## CELE_F13D11.4 (NAD-dependent epimerase/dehydratase domain-containing protein), Caenorhabditis elegans

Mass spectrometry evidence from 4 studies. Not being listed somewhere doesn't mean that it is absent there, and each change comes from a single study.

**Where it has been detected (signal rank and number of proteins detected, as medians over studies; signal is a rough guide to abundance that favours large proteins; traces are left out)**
larva [no. 2100 of 3300 (1 study)]
young adult [no. 3500 of 5200 (2 studies, 3300 to 3800)]

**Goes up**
whole daf-2(e1370) mutant Caenorhabditis elegans larvae | L3 larvae (exiting dauer) vs dauer larvae | quantified only in L3 larva (n=3)

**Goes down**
whole L1 larvae of Caenorhabditis elegans (wild type N2) | UV-B (60 mJ/cm2, 6 h) vs mock treatment | 2.7× (n=5)
whole L1 larvae of Caenorhabditis elegans lin-52(n771) mutants | UV-B (60 mJ/cm2, 6 h) vs mock treatment | 2.4× (n=5)
1-day-old adult Caenorhabditis elegans sek-1 mutant worms | cisplatin (300 ug/ml, 6 h) vs untreated, in sek-1 mutants | 2.3× (n=4)